**Rattus norvegicus Nol10, Nucleolar protein 10 [Q66H99]**

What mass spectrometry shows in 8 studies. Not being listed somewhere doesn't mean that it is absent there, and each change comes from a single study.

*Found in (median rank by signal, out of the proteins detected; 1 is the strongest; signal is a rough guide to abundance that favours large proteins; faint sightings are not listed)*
  bone marrow mesenchymal stromal cells	rank 900 of 7300 (1 study)
  heart primordium	rank 2100 of 7200 (1 study)
  INS-1 832/13 cells	rank 1600 of 3200 (1 study)
  RCS cells	rank 1800 of 3400 (1 study)
  INS-1E cells	rank 3800 of 10000 (1 study)
  primitive heart tube	rank 3200 of 7100 (1 study)
  R28 cells	rank 2700 of 4200 (1 study)
  NR8383 cells	rank 3900 of 6000 (1 study)

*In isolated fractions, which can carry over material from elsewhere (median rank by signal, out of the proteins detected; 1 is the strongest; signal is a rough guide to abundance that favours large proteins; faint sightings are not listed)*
  INS-1E cells, nucleus	rank 850 of 9300 (1 study)

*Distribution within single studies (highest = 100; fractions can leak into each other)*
  fractions of INS-1E cells: nucleus 100, whole 9, membranes 8, cytoplasm 2

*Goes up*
  24 h after oleic acid vs before treatment, in lung tissue of rats: 1.7× (n=3)

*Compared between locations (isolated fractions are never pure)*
  cytoplasm vs total lysate, in Rattus norvegicus INS-1E cells: 5.5× lower (n=3)
  nucleus vs total lysate, in Rattus norvegicus INS-1E cells: 11× higher (n=3)